## Chlorocebus sabaeus VPS26B – VPS26, retromer complex component B [A0A0D9S4X3]

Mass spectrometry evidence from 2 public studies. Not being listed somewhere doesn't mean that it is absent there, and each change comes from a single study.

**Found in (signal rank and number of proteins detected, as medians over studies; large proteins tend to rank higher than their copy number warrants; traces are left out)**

- Vero E6 cells (Chlorocebus sabaeus with Severe acute respiratory syndrome coronavirus 2) [#3400 of 6100 (1 study)]
- COS-7 cells [#3900 of 7900 (1 study)]
- Vero E6 cells [#3800 of 6100 (1 study)]